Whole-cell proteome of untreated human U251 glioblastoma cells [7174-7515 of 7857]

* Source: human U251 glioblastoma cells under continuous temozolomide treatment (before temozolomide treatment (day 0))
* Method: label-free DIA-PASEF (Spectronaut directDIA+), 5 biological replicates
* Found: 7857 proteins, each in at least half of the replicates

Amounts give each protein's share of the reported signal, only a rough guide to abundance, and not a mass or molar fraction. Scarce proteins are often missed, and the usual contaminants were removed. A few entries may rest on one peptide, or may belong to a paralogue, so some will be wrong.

Rank	Gene name	Protein name	Amount (ppm)	Seen in
7174	TPPP	Tubulin polymerization-promoting protein	3.9	5/5
7175	TCEAL6/TCEAL3	Transcription elongation factor A protein-like 6	3.9	5/5
7176	MBIP	MAP3K12-binding inhibitory protein 1	3.9	5/5
7177	SEPTIN3	Neuronal-specific septin-3	3.9	5/5
7178	GDPGP1	GDP-D-glucose phosphorylase 1	3.9	5/5
7179	CAPN6	Calpain-6	3.9	5/5
7180	TNRC6C	Trinucleotide repeat-containing gene 6C protein	3.9	5/5
7181	DNAJC16	DnaJ homolog subfamily C member 16	3.9	5/5
7182	SH3RF3	E3 ubiquitin-protein ligase SH3RF3	3.9	5/5
7183	PWWP3A	PWWP domain-containing DNA repair factor 3A	3.9	5/5
7184	ODC1	Ornithine decarboxylase	3.9	5/5
7185	FOXG1	Forkhead box protein G1	3.9	3/5
7186	BFAR	Bifunctional apoptosis regulator	3.9	4/5
7187	HSPA6	Heat shock 70 kDa protein 6	3.9	4/5
7188	NEK4	Serine/threonine-protein kinase Nek4	3.9	5/5
7189	MANEA	Glycoprotein endo-alpha-1,2-mannosidase	3.9	5/5
7190	PHC1	Polyhomeotic-like protein 1	3.9	5/5
7191	MRM2	rRNA methyltransferase 2, mitochondrial	3.9	5/5
7192	CENPK	Centromere protein K	3.9	5/5
7193	CALCOCO2	Calcium-binding and coiled-coil domain-containing protein 2	3.8	5/5
7194	HERPUD1	Homocysteine-responsive endoplasmic reticulum-resident ubiquitin-like domain member 1 protein	3.8	5/5
7195	LHFPL6	LHFPL tetraspan subfamily member 6 protein	3.8	5/5
7196	ELK1	ETS domain-containing protein Elk-1	3.8	5/5
7197	SDHAF1	Succinate dehydrogenase assembly factor 1, mitochondrial	3.8	5/5
7198	NBEA	Neurobeachin	3.8	5/5
7199	PDP2	[Pyruvate dehydrogenase [acetyl-transferring]]-phosphatase 2, mitochondrial	3.8	5/5
7200	MTRES1	Mitochondrial transcription rescue factor 1	3.8	5/5
7201	ELF2	ETS-related transcription factor Elf-2	3.8	5/5
7202	COBL	Protein cordon-bleu	3.8	5/5
7203	TNFRSF12A	Tumor necrosis factor receptor superfamily member 12A	3.8	5/5
7204	LMBRD2	G-protein coupled receptor-associated protein LMBRD2	3.8	5/5
7205	PRXL2B	Prostamide/prostaglandin F synthase	3.8	5/5
7206	PHF20L1	PHD finger protein 20-like protein 1	3.8	5/5
7207	MYBL2	Myb-related protein B	3.8	5/5
7208	PLEKHA1	Pleckstrin homology domain-containing family A member 1	3.8	5/5
7209	TTC33	Tetratricopeptide repeat protein 33	3.8	5/5
7210	LIPT1	Lipoyl amidotransferase LIPT1, mitochondrial	3.8	5/5
7211	JAK2	Tyrosine-protein kinase JAK2	3.8	5/5
7212	SNX16	Sorting nexin-16	3.8	5/5
7213	DAZ2/DAZ4/DAZ1/…	Deleted in azoospermia protein 2	3.8	4/5
7214	SMTN	Smoothelin	3.8	5/5
7215	SSBP2	Single-stranded DNA-binding protein 2	3.8	5/5
7216	ZBTB7B	Zinc finger and BTB domain-containing protein 7B	3.8	5/5
7217	RBMS3	RNA-binding motif, single-stranded-interacting protein 3	3.8	5/5
7218	AKIRIN2	Akirin-2	3.8	5/5
7219	UBE2J2	Ubiquitin-conjugating enzyme E2 J2	3.8	5/5
7220	USP42	Ubiquitin carboxyl-terminal hydrolase 42	3.8	5/5
7221	FBXL8	F-box/LRR-repeat protein 8	3.8	5/5
7222	NCBP2AS2	Protein NCBP2AS2	3.8	5/5
7223	CABLES1	CDK5 and ABL1 enzyme substrate 1	3.7	5/5
7224	ESRRA	Steroid hormone receptor ERR1	3.7	4/5
7225	CDR2L	Cerebellar degeneration-related protein 2-like	3.7	5/5
7226	MEX3A	RNA-binding protein MEX3A	3.7	5/5
7227	TTC8	Tetratricopeptide repeat protein 8	3.7	5/5
7228	SLC25A44	Solute carrier family 25 member 44	3.7	5/5
7229	CHKB	Choline/ethanolamine kinase	3.7	5/5
7230	ATF6	Cyclic AMP-dependent transcription factor ATF-6 alpha	3.7	5/5
7231	UBXN8	UBX domain-containing protein 8	3.7	5/5
7232	DCAF15	DDB1- and CUL4-associated factor 15	3.7	5/5
7233	STX3	Syntaxin-3	3.7	5/5
7234	PATJ	InaD-like protein	3.7	3/5
7235	RIT1	GTP-binding protein Rit1	3.7	4/5
7236	DEPDC1B	DEP domain-containing protein 1B	3.7	5/5
7237	MAP4K3	Mitogen-activated protein kinase kinase kinase kinase 3	3.7	5/5
7238	C15orf39	Uncharacterized protein C15orf39	3.7	5/5
7239	RGS19	Regulator of G-protein signaling 19	3.7	5/5
7240	SPRED2	Sprouty-related, EVH1 domain-containing protein 2	3.7	5/5
7241	SLC7A6OS	Probable RNA polymerase II nuclear localization protein SLC7A6OS	3.7	5/5
7242	LAMTOR2	Ragulator complex protein LAMTOR2	3.7	5/5
7243	ARHGAP39	Rho GTPase-activating protein 39	3.7	5/5
7244	VTI1A	Vesicle transport through interaction with t-SNAREs homolog 1A	3.7	5/5
7245	NPAT	Protein NPAT	3.7	5/5
7246	SPICE1	Spindle and centriole-associated protein 1	3.7	5/5
7247	LIN37	Protein lin-37 homolog	3.7	5/5
7248	NDFIP2	NEDD4 family-interacting protein 2	3.7	5/5
7249	APOA5	Apolipoprotein A-V	3.7	5/5
7250	MBD1	Methyl-CpG-binding domain protein 1	3.7	5/5
7251	TUBA4A	Tubulin alpha-4A chain	3.6	5/5
7252	NAB2	NGFI-A-binding protein 2	3.6	5/5
7253	PAK3	Serine/threonine-protein kinase PAK 3	3.6	3/5
7254	FDX1	Adrenodoxin, mitochondrial	3.6	5/5
7255	RBFA	Putative ribosome-binding factor A, mitochondrial	3.6	5/5
7256	BNC2	Zinc finger protein basonuclin-2	3.6	5/5
7257	MAPKAP1	Target of rapamycin complex 2 subunit MAPKAP1	3.6	5/5
7258	ANO8	Anoctamin-8	3.6	5/5
7259	CD82	CD82 antigen	3.6	5/5
7260	PHACTR2	Phosphatase and actin regulator 2	3.6	5/5
7261	R3HDM1	R3H domain-containing protein 1	3.6	5/5
7262	ZSWIM9	Uncharacterized protein ZSWIM9	3.6	5/5
7263	UGCG	Ceramide glucosyltransferase	3.6	5/5
7264	RMI1	RecQ-mediated genome instability protein 1	3.6	5/5
7265	IFT81	Intraflagellar transport protein 81 homolog	3.6	5/5
7266	WNK3	Serine/threonine-protein kinase WNK3	3.6	5/5
7267	BTN3A3	Butyrophilin subfamily 3 member A3	3.6	5/5
7268	TFCP2	Alpha-globin transcription factor CP2	3.6	5/5
7269	SPINDOC	Spindlin interactor and repressor of chromatin-binding protein	3.6	5/5
7270	TARS3	Threonine--tRNA ligase 2, cytoplasmic	3.6	5/5
7271	CDC42BPG	Serine/threonine-protein kinase MRCK gamma	3.6	3/5
7272	SLC35B1	Solute carrier family 35 member B1	3.6	5/5
7273	C9orf40	Uncharacterized protein C9orf40	3.5	5/5
7274	IQCJ-SCHIP1/SCHIP1	IQCJ-SCHIP1 readthrough transcript protein	3.5	5/5
7275	HROB	Homologous recombination OB-fold protein	3.5	5/5
7276	FOXP1	Forkhead box protein P1	3.5	5/5
7277	LIN54	Protein lin-54 homolog	3.5	5/5
7278	PPM1L	Protein phosphatase 1L	3.5	5/5
7279	JMJD4	2-oxoglutarate and iron-dependent oxygenase JMJD4	3.5	5/5
7280	TMEM101	Transmembrane protein 101	3.5	5/5
7281	TGFB1I1	Transforming growth factor beta-1-induced transcript 1 protein	3.5	4/5
7282	ANKRD11	Ankyrin repeat domain-containing protein 11	3.5	5/5
7283	SNUPN	Snurportin-1	3.5	5/5
7284	TMEM120B	Transmembrane protein 120B	3.5	5/5
7285	MYADM	Myeloid-associated differentiation marker	3.5	5/5
7286	ZDBF2	DBF4-type zinc finger-containing protein 2	3.5	5/5
7287	UMAD1	UBAP1-MVB12-associated (UMA)-domain containing protein 1	3.5	4/5
7288	AVEN	Cell death regulator Aven	3.5	5/5
7289	FBXL19	F-box/LRR-repeat protein 19	3.5	5/5
7290	SSH1	Protein phosphatase Slingshot homolog 1	3.5	4/5
7291	PLEKHF1	Pleckstrin homology domain-containing family F member 1	3.5	5/5
7292	RNASEL	2-5A-dependent ribonuclease	3.5	5/5
7293	PIKFYVE	1-phosphatidylinositol 3-phosphate 5-kinase	3.5	5/5
7294	OMA1	Metalloendopeptidase OMA1, mitochondrial	3.5	5/5
7295	CEP135	Centrosomal protein of 135 kDa	3.5	5/5
7296	GPR180	Integral membrane protein GPR180	3.5	5/5
7297	PIK3AP1	Phosphoinositide 3-kinase adapter protein 1	3.5	5/5
7298	SMPD1	Sphingomyelin phosphodiesterase	3.5	5/5
7299	POLK	DNA polymerase kappa	3.5	5/5
7300	IRS1	Insulin receptor substrate 1	3.5	5/5
7301	TGS1	Trimethylguanosine synthase	3.5	5/5
7302	C1orf43	Protein C1orf43	3.5	5/5
7303	ZBTB18	Zinc finger and BTB domain-containing protein 18	3.4	5/5
7304	ISOC2	Isochorismatase domain-containing protein 2	3.4	5/5
7305	PRDM10	PR domain zinc finger protein 10	3.4	5/5
7306	SLC23A2	Solute carrier family 23 member 2	3.4	5/5
7307	NAP1L5	Nucleosome assembly protein 1-like 5	3.4	5/5
7308	GCNT1	Beta-1,3-galactosyl-O-glycosyl-glycoprotein beta-1,6-N-acetylglucosaminyltransferase	3.4	5/5
7309	OSBPL7	Oxysterol-binding protein-related protein 7	3.4	5/5
7310	ZNF362	Zinc finger protein 362	3.4	5/5
7311	ZKSCAN1	Zinc finger protein with KRAB and SCAN domains 1	3.4	5/5
7312	CASP9	Caspase-9	3.4	5/5
7313	FBXW10	F-box/WD repeat-containing protein 10	3.4	3/5
7314	FAM161A	Protein FAM161A	3.4	5/5
7315	IPPK	Inositol-pentakisphosphate 2-kinase	3.4	5/5
7316	PITPNM1	Membrane-associated phosphatidylinositol transfer protein 1	3.4	5/5
7317	LRCH2	Leucine-rich repeat and calponin homology domain-containing protein 2	3.4	5/5
7318	SMPD2	Sphingomyelin phosphodiesterase 2	3.4	5/5
7319	TRAF4	TNF receptor-associated factor 4	3.4	4/5
7320	MPP7	MAGUK p55 subfamily member 7	3.4	4/5
7321	SDHAF3	Succinate dehydrogenase assembly factor 3, mitochondrial	3.4	5/5
7322	ALG10/ALG10B	Dol-P-Glc:Glc(2)Man(9)GlcNAc(2)-PP-Dol alpha-1,2-glucosyltransferase	3.4	3/5
7323	RC3H2	Roquin-2	3.4	5/5
7324	ZFYVE9	Zinc finger FYVE domain-containing protein 9	3.4	5/5
7325	LMTK2	Serine/threonine-protein kinase LMTK2	3.3	5/5
7326	BRSK2	Serine/threonine-protein kinase BRSK2	3.3	5/5
7327	GSTM1	Glutathione S-transferase Mu 1	3.3	5/5
7328	CHKA	Choline kinase alpha	3.3	5/5
7329	STON2	Stonin-2	3.3	5/5
7330	LRP12	Low-density lipoprotein receptor-related protein 12	3.3	5/5
7331	CARD10	Caspase recruitment domain-containing protein 10	3.3	5/5
7332	BTBD1	BTB/POZ domain-containing protein 1	3.3	5/5
7333	COMMD4	COMM domain-containing protein 4	3.3	5/5
7334	RFXAP	Regulatory factor X-associated protein	3.3	5/5
7335	TANGO2	Transport and Golgi organization protein 2 homolog	3.3	5/5
7336	ZMYND11	Zinc finger MYND domain-containing protein 11	3.3	5/5
7337	MTHFSD	Methenyltetrahydrofolate synthase domain-containing protein	3.3	5/5
7338	RAB3A	Ras-related protein Rab-3A	3.3	5/5
7339	SIPA1L1	Signal-induced proliferation-associated 1-like protein 1	3.3	5/5
7340	SNX14	Sorting nexin-14	3.3	5/5
7341	IGF1R	Insulin-like growth factor 1 receptor	3.3	5/5
7342	GNAZ	Guanine nucleotide-binding protein G(z) subunit alpha	3.3	5/5
7343	POLR3B	DNA-directed RNA polymerase III subunit RPC2	3.3	5/5
7344	SLC8A1	Sodium/calcium exchanger 1	3.3	5/5
7345	RPGRIP1L	Protein fantom	3.3	5/5
7346	ZNF330	Zinc finger protein 330	3.3	5/5
7347	TRIM41	E3 ubiquitin-protein ligase TRIM41	3.3	5/5
7348	KLHL20	Kelch-like protein 20	3.3	5/5
7349	DEF8	Differentially expressed in FDCP 8 homolog	3.3	5/5
7350	MPHOSPH9	M-phase phosphoprotein 9	3.3	5/5
7351	CLOCK	Circadian locomoter output cycles protein kaput	3.3	5/5
7352	ATF6B	Cyclic AMP-dependent transcription factor ATF-6 beta	3.2	5/5
7353	ZNF516	Zinc finger protein 516	3.2	5/5
7354	EAPP	E2F-associated phosphoprotein	3.2	5/5
7355	SZT2	KICSTOR complex protein SZT2	3.2	5/5
7356	BTN3A2	Butyrophilin subfamily 3 member A2	3.2	5/5
7357	TPGS2	Tubulin polyglutamylase complex subunit 2	3.2	5/5
7358	GNG12	Guanine nucleotide-binding protein G(I)/G(S)/G(O) subunit gamma-12	3.2	5/5
7359	DCTN6	Dynactin subunit 6	3.2	5/5
7360	PPP2R5B	Serine/threonine-protein phosphatase 2A 56 kDa regulatory subunit beta isoform	3.2	5/5
7361	GLIS3	Zinc finger protein GLIS3	3.2	5/5
7362	RECK	Reversion-inducing cysteine-rich protein with Kazal motifs	3.2	5/5
7363	DPH1	2-(3-amino-3-carboxypropyl)histidine synthase subunit 1	3.2	5/5
7364	STX2	Syntaxin-2	3.2	5/5
7365	ZNF654	Zinc finger protein 654	3.2	5/5
7366	CLK4	Dual specificity protein kinase CLK4	3.2	5/5
7367	PATZ1	POZ-, AT hook-, and zinc finger-containing protein 1	3.2	4/5
7368	FAAP20	Fanconi anemia core complex-associated protein 20	3.2	5/5
7369	AMD1	S-adenosylmethionine decarboxylase proenzyme	3.2	5/5
7370	LIMK2	LIM domain kinase 2	3.2	5/5
7371	ZC4H2	Zinc finger C4H2 domain-containing protein	3.2	5/5
7372	REEP1	Receptor expression-enhancing protein 1	3.2	4/5
7373	RIN2	Ras and Rab interactor 2	3.2	5/5
7374	PRRT4	Proline-rich transmembrane protein 4	3.2	5/5
7375	COQ3	Ubiquinone biosynthesis O-methyltransferase, mitochondrial	3.2	5/5
7376	DUSP11	RNA/RNP complex-1-interacting phosphatase	3.1	5/5
7377	SP9	Transcription factor Sp9	3.1	5/5
7378	DHRS3	Short-chain dehydrogenase/reductase 3	3.1	5/5
7379	CCDC182	Coiled-coil domain-containing protein 182	3.1	4/5
7380	LATS1	Serine/threonine-protein kinase LATS1	3.1	5/5
7381	TEPSIN	AP-4 complex accessory subunit Tepsin	3.1	5/5
7382	ITPR2	Inositol 1,4,5-trisphosphate-gated calcium channel ITPR2	3.1	5/5
7383	WWC3	Protein WWC3	3.1	5/5
7384	DOP1A	Protein DOP1A	3.1	5/5
7385	B3GALNT1	UDP-GalNAc:beta-1,3-N-acetylgalactosaminyltransferase 1	3.1	5/5
7386	KCNAB2	Voltage-gated potassium channel subunit beta-2	3.1	5/5
7387	KLHDC8B	Kelch domain-containing protein 8B	3.1	5/5
7388	SLC39A6	Zinc transporter ZIP6	3.1	5/5
7389	TP73	Tumor protein p73	3.1	5/5
7390	CLSTN1	Calsyntenin-1	3.1	5/5
7391	TIMM17B	Mitochondrial import inner membrane translocase subunit Tim17-B	3.1	4/5
7392	HUS1	Checkpoint protein HUS1	3.1	5/5
7393	TROAP	Tastin	3.1	5/5
7394	IFIT1	Antiviral innate immune response effector IFIT1	3.1	5/5
7395	CERCAM	Inactive glycosyltransferase 25 family member 3	3.1	5/5
7396	STC1	Stanniocalcin-1	3.1	5/5
7397	RND3	Rho-related GTP-binding protein RhoE	3.1	4/5
7398	KIAA0586	Protein TALPID3	3.1	5/5
7399	PAX6	Paired box protein Pax-6	3.1	5/5
7400	PHLDB3	Pleckstrin homology-like domain family B member 3	3.1	5/5
7401	CNNM2	Metal transporter CNNM2	3.1	5/5
7402	ANKRD16	Ankyrin repeat domain-containing protein 16	3.1	5/5
7403	ODF2	Outer dense fiber protein 2	3.1	5/5
7404	SGO2	Shugoshin 2	3.1	5/5
7405	WIPI1	WD repeat domain phosphoinositide-interacting protein 1	3.1	5/5
7406	BASP1	Brain acid soluble protein 1	3	5/5
7407	FANCA	Fanconi anemia group A protein	3	5/5
7408	PTPN13	Tyrosine-protein phosphatase non-receptor type 13	3	5/5
7409	STARD4	StAR-related lipid transfer protein 4	3	5/5
7410	COL17A1	Collagen alpha-1(XVII) chain	3	5/5
7411	CD274	Programmed cell death 1 ligand 1	3	4/5
7412	EFR3B	Protein EFR3 homolog B	3	4/5
7413	PKMYT1	Membrane-associated tyrosine- and threonine-specific cdc2-inhibitory kinase	3	4/5
7414	SMCR8	Guanine nucleotide exchange protein SMCR8	3	5/5
7415	KLHL25	Kelch-like protein 25	3	5/5
7416	RNF168	E3 ubiquitin-protein ligase RNF168	3	5/5
7417	SGCE	Epsilon-sarcoglycan	3	5/5
7418	FUT11	GDP-fucose protein O-fucosyltransferase 4	3	3/5
7419	ACTG1	Actin, cytoplasmic 2	3	5/5
7420	AP5Z1	AP-5 complex subunit zeta-1	3	5/5
7421	LRFN1	Leucine-rich repeat and fibronectin type III domain-containing protein 1	3	5/5
7422	SAMD4A	Protein Smaug homolog 1	3	5/5
7423	LAMB3	Laminin subunit beta-3	3	5/5
7424	CLMP	CXADR-like membrane protein	3	3/5
7425	MAMDC2	MAM domain-containing protein 2	3	4/5
7426	AP5S1	AP-5 complex subunit sigma-1	3	5/5
7427	NMNAT3	Nicotinamide/nicotinic acid mononucleotide adenylyltransferase 3	3	5/5
7428	CNK3/IPCEF1	CNK3/IPCEF1 fusion protein	3	5/5
7429	HOXB3	Homeobox protein Hox-B3	3	3/5
7430	KIAA1549	UPF0606 protein KIAA1549	3	5/5
7431	GORAB	RAB6-interacting golgin	3	5/5
7432	RNF166	E3 ubiquitin-protein ligase RNF166	3	5/5
7433	CNTLN	Centlein	3	5/5
7434	ENOX2	Ecto-NOX disulfide-thiol exchanger 2	2.9	5/5
7435	BRCA1	Breast cancer type 1 susceptibility protein	2.9	5/5
7436	TDRD7	Tudor domain-containing protein 7	2.9	5/5
7437	TICAM2	TIR domain-containing adapter molecule 2	2.9	5/5
7438	GPATCH11	G patch domain-containing protein 11	2.9	5/5
7439	MBLAC1	Metallo-beta-lactamase domain-containing protein 1	2.9	4/5
7440	SH3GL2	Endophilin-A1	2.9	5/5
7441	ZNF646	Zinc finger protein 646	2.9	5/5
7442	COQ10B	Coenzyme Q-binding protein COQ10 homolog B, mitochondrial	2.9	4/5
7443	RHBDD1	Rhomboid-related protein 4	2.9	5/5
7444	TRIM22	E3 ubiquitin-protein ligase TRIM22	2.9	5/5
7445	CWF19L2	CWF19-like protein 2	2.9	5/5
7446	CTIF	CBP80/20-dependent translation initiation factor	2.9	5/5
7447	ALX4	Homeobox protein aristaless-like 4	2.9	5/5
7448	GINM1	Glycoprotein integral membrane protein 1	2.9	5/5
7449	TBC1D25	TBC1 domain family member 25	2.9	4/5
7450	PPP1R11	E3 ubiquitin-protein ligase PPP1R11	2.9	5/5
7451	GUCD1	Protein GUCD1	2.8	5/5
7452	KBTBD7	Kelch repeat and BTB domain-containing protein 7	2.8	5/5
7453	GBP2	Guanylate-binding protein 2	2.8	5/5
7454	GDE1	Glycerophosphodiester phosphodiesterase 1	2.8	5/5
7455	COL4A6	Collagen alpha-6(IV) chain	2.8	5/5
7456	RASSF3	Ras association domain-containing protein 3	2.8	5/5
7457	EPG5	Ectopic P granules protein 5 homolog	2.8	5/5
7458	MFSD8	Major facilitator superfamily domain-containing protein 8	2.8	5/5
7459	NIPA1	Magnesium transporter NIPA1	2.8	5/5
7460	DMBT1	Scavenger receptor cysteine-rich domain-containing protein DMBT1	2.8	3/5
7461	THEM4	Acyl-coenzyme A thioesterase THEM4	2.8	5/5
7462	LEPROT	Leptin receptor gene-related protein	2.8	5/5
7463	MFSD14A	Hippocampus abundant transcript 1 protein	2.8	5/5
7464	C9orf72	Guanine nucleotide exchange factor C9orf72	2.8	5/5
7465	SLC17A5	Sialin	2.8	5/5
7466	N4BP2L2	NEDD4-binding protein 2-like 2	2.8	5/5
7467	TCHP	Trichoplein keratin filament-binding protein	2.8	5/5
7468	SIK2	Serine/threonine-protein kinase SIK2	2.8	5/5
7469	RFX5	DNA-binding protein RFX5	2.8	5/5
7470	ABCC2	ATP-binding cassette sub-family C member 2	2.8	5/5
7471	MAP2K5	Dual specificity mitogen-activated protein kinase kinase 5	2.8	5/5
7472	NEU3	Sialidase-3	2.8	4/5
7473	GRIA3	Glutamate receptor 3	2.8	5/5
7474	ZNF445	Zinc finger protein 445	2.8	5/5
7475	NHLRC3	NHL repeat-containing protein 3	2.8	4/5
7476	GPAM	Glycerol-3-phosphate acyltransferase 1, mitochondrial	2.8	5/5
7477	MADD	MAP kinase-activating death domain protein	2.8	5/5
7478	DIXDC1	Dixin	2.8	5/5
7479	TBCK	TBC domain-containing protein kinase-like protein	2.8	5/5
7480	FANCB	Fanconi anemia group B protein	2.8	5/5
7481	SWSAP1	ATPase SWSAP1	2.7	4/5
7482	EIF2AK1	Eukaryotic translation initiation factor 2-alpha kinase 1	2.7	5/5
7483	SDF2L1	Stromal cell-derived factor 2-like protein 1	2.7	5/5
7484	SLC22A20P	Solute carrier family 22 member 20	2.7	5/5
7485	LRP4	Low-density lipoprotein receptor-related protein 4	2.7	5/5
7486	SRGAP1	SLIT-ROBO Rho GTPase-activating protein 1	2.7	5/5
7487	B4GALNT1	Beta-1,4 N-acetylgalactosaminyltransferase 1	2.7	5/5
7488	TMEM132A	Transmembrane protein 132A	2.7	5/5
7489	RBM48	RNA-binding protein 48	2.7	5/5
7490	CISD3	CDGSH iron-sulfur domain-containing protein 3, mitochondrial	2.7	5/5
7491	TATDN2	3'-5' RNA nuclease TATDN2	2.7	5/5
7492	ZNF195	Zinc finger protein 195	2.7	4/5
7493	MGAT5B	Alpha-1,6-mannosylglycoprotein 6-beta-N-acetylglucosaminyltransferase B	2.7	5/5
7494	ZC3H12A	Endoribonuclease ZC3H12A	2.7	5/5
7495	SATB2	DNA-binding protein SATB2	2.7	5/5
7496	BTD	Biotinidase	2.7	5/5
7497	IFIH1	Interferon-induced helicase C domain-containing protein 1	2.7	4/5
7498	AMOTL1	Angiomotin-like protein 1	2.7	5/5
7499	PAAT	ATPase PAAT	2.6	5/5
7500	CLCN2	Chloride channel protein 2	2.6	5/5
7501	ENTPD5	Nucleoside diphosphate phosphatase ENTPD5	2.6	5/5
7502	CACNB3	Voltage-dependent L-type calcium channel subunit beta-3	2.6	5/5
7503	FCSK	L-fucose kinase	2.6	5/5
7504	MYO9A	Unconventional myosin-IXa	2.6	5/5
7505	GMIP	GEM-interacting protein	2.6	5/5
7506	ZBTB1	Zinc finger and BTB domain-containing protein 1	2.6	5/5
7507	WDR24	GATOR2 complex protein WDR24	2.6	5/5
7508	ACP6	Lysophosphatidic acid phosphatase type 6	2.6	5/5
7509	ACBD4	Acyl-CoA-binding domain-containing protein 4	2.6	5/5
7510	SPIN2A/SPIN2B	Spindlin-2A	2.6	5/5
7511	ADARB1	Double-stranded RNA-specific editase 1	2.6	5/5
7512	ARHGAP31	Rho GTPase-activating protein 31	2.6	5/5
7513	SLC9A1	Sodium/hydrogen exchanger 1	2.6	5/5
7514	EVL	Ena/VASP-like protein	2.6	5/5
7515	HIVEP1/HIVEP3	Zinc finger protein 40	2.6	4/5